# haf-6 (HAlF transporter (PGP related)) in Caenorhabditis elegans

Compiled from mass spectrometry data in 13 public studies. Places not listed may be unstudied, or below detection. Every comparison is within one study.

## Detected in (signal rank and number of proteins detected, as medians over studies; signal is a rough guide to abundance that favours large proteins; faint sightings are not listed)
* whole animal: #1200 of 5500 (2 studies, 690 to 1800)
* young adult: #2000 of 5200 (2 studies, 1400 to 2500)
* intestine: #1400 of 2100 (1 study)
* whole organism: #2100 of 4200 (2 studies, 2000 to 2200)
* larva: #2200 of 3300 (1 study)
* whole body: #2800 of 5100 (3 studies, 1500 to 3100)

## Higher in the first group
* L3 larvae (exiting dauer) vs dauer larvae, in whole daf-2(e1370) mutant Caenorhabditis elegans larvae: 7.1× (n=3)

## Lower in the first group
* glo-1(zu391) mutant vs wild type, in intestine dissected from single adult Caenorhabditis elegans: quantified only in wild type (n=6)
* UV-B (60 mJ/cm2, 6 h) vs mock treatment, in whole L1 larvae of Caenorhabditis elegans (wild type N2): 1.8× (n=5)
* UV-B (60 mJ/cm2, 6 h) vs mock treatment, in whole L1 larvae of Caenorhabditis elegans lin-52(n771) mutants: 1.5× (n=5)
* day 6 vs day 0, wild type, in insoluble protein aggregates from Caenorhabditis elegans: 3.9× (n=3)
* ufd-3 mutant vs wild type, in whole Caenorhabditis elegans worms: 2.5× (n=3)
* day 5 vs day 1 of adulthood, wild type, in whole adult C. elegans worms: 2× (n=4)
* day 15 vs day 1 of adulthood, wild type, in whole adult C. elegans worms: 1.7× (n=4)
* tif-1A RNAi vs control RNAi at adult day 12, in whole adult Caenorhabditis elegans worms fed E. coli HT115: 2.3× (n=5)

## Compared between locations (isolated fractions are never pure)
* gonad vs intestine, tissue pooled from five worms, in Caenorhabditis elegans: 14× lower (n=4)